# Irf4 Interferon regulatory factor 4 in Mus musculus

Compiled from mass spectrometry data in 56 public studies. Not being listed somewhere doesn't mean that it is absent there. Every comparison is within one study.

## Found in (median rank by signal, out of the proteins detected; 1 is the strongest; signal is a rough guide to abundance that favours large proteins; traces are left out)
• activated CD4+ T cells [no. 330 of 4600 (2 studies, 300 to 370)]
• Th2 cells [no. 600 of 7200 (2 studies, 410 to 790)]
• lymph node T cells [no. 760 of 7000 (1 study)]
• activated splenocytes [no. 680 of 5000 (1 study)]
• bone marrow pro/pre-B cells [no. 640 of 4200 (1 study)]
• CD8+ T cells [no. 760 of 5700 (11 studies, middle half 640 to 1600)]
• activated B cells [no. 1200 of 7800 (2 studies, 760 to 1700)]
• Th17 cells [no. 1100 of 4600 (2 studies, 840 to 1400)]
• T-cell blasts [no. 1100 of 4100 (1 study)]
• T cells [no. 1600 of 7400 (1 study)]
• cytotoxic T cells [no. 1800 of 6600 (5 studies, 1000 to 3100)]
• pre-B cells [no. 1300 of 3000 (2 studies, 640 to 1900)]
• CD4+ T cells [no. 1900 of 7100 (7 studies, 880 to 4400)]
• activated T cells [no. 1200 of 2300 (1 study)]
• spleen B cells [no. 2000 of 5900 (2 studies, 2000 to 2100)]
• B cells [no. 2400 of 6800 (2 studies, 1600 to 3100)]
• marginal zone B cells [no. 2300 of 4900 (1 study)]
• splenic marginal zone B cells [no. 2300 of 4900 (1 study)]
• induced regulatory T cells [no. 2200 of 3800 (1 study)]
• peritoneal exudate cells [no. 2500 of 4700 (1 study)]
• spinal cord macrophages [no. 3600 of 8400 (1 study)]
• γδT17 cells [no. 3100 of 6100 (1 study)]
• spleen [no. 3700 of 8200 (6 studies, 2700 to 6200)]
• peritoneal mast cells [no. 3200 of 4700 (1 study)]
• IMG microglial cells [no. 5500 of 8100 (1 study)]
• lung [no. 5500 of 7900 (1 study)]

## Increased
• LPS + IL-4 stimulation vs naive — primary B cells from mouse lymph nodes, activated in culture — 2.1× (n=3)
• activated vs naive — primary B cells from mouse lymph nodes — 3.9× (n=3)
• LPS and IL-4 (24 h) vs naive — CD19+ B cells sorted from lymph nodes of adult C57BL/6 mice — 1.5× (n=3)
• anti-CD40 (40 h) vs naive — B cells purified from lymph nodes of adult C57BL/6 mice — 2.9× (n=3)
• anti-CD40 + IL-4 (40 h) vs naive — B cells purified from lymph nodes of adult C57BL/6 mice — 2.2× (n=3)
• anti-IgM (40 h) vs naive — B cells purified from lymph nodes of adult C57BL/6 mice — 5.3× (n=3)
• anti-IgM + anti-CD40 (40 h) vs naive — B cells purified from lymph nodes of adult C57BL/6 mice — 5.9× (n=3); this study has 2 more such comparisons
• CD3/CD28 activation for 24 h vs non-stimulated, empty vector — primary CD4+ T cells from mice transduced with an empty vector — 4× (n=4)
• CD3/CD28 activation for 48 h vs non-stimulated, empty vector — primary CD4+ T cells from mice transduced with an empty vector — 3.8× (n=4)
• CD3/CD28 stimulation for 48 h vs not stimulated, Foxk1 knockout — CD8+ T cells from wild-type mice — 95× (n=4)
• DSS colitis day 80 vs healthy — decellularized extracellular matrix of colon from mice — 1.7× (n=5)
• 4.5 h anti-CD3 restimulation vs IL-2 only, Usp30 knockout — in vitro activated cytotoxic T lymphocytes from mouse, maintained in IL-2 — 1.5× (n=4)
• TCR restimulation (4 h) vs unstimulated — cytotoxic CD8+ T cells (CTL) generated in culture from P14 TCR-transgenic mouse lymphocytes — 6.8× (n=3)
• anti-CD3 restimulation (4.5 h) vs IL-2 maintained unstimulated, both untreated — mouse cytotoxic T lymphocytes (CD8+ effector T cells) expanded in culture — 3× (n=4)
• 4 weeks vs 1 week of age — spleen of C57BL/6J mice — 3.4× (n=10)
• activated (CD11a-positive) vs control (CD11a-negative) CD4+ T cells, in wild-type mice — flow-sorted splenic CD4+ T cells from Plasmodium chabaudi-infected mice at day 6 of infection — 3.3× (n=3)
• hypoxia vs normoxia, wild type — murine T cells — 2× (n=4)

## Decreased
• TLR9 ligand added vs none, in wild-type B cells stimulated with anti-IgM and anti-CD40 — splenic CD23+ B cells from mice, purified and stimulated in vitro — 1.6× (n=4)
• TLR9 ligand added vs none, in Rock1 knockout B cells stimulated with anti-IgM and anti-CD40 — splenic CD23+ B cells from mice, purified and stimulated in vitro — 1.4× (n=4)
• leukemia with homozygous mutant IL7R vs control pro/pre-B cells — sorted CD45-intermediate B220-intermediate IgM-negative pro- and pre-B cell precursors from bone marrow of mice — 1.8× (n=3)
• PD184352 (2 uM) vs no inhibitor, both GP33-stimulated for 24 h — CD8 T cells sorted from lymph nodes of P14 TCR-transgenic mice after in vitro peptide stimulation — 1.9× (n=3)
• Dot1l knockout vs wild type — mouse CD8 T cells activated and expanded in culture for 8 days — 1.6× (n=4)
• SGC-0946 vs DMSO — mouse CD8 T cells activated and expanded in culture for 8 days — 1.6× (n=4)
• doxycycline (4.5 h) vs untreated, both restimulated with anti-CD3 — mouse cytotoxic T lymphocytes (CD8+ effector T cells) expanded in culture — 1.9× (n=4)

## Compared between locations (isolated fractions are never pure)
• exosomes vs parental cell lysate — Mus musculus T-cell blasts — 12× lower (n=3)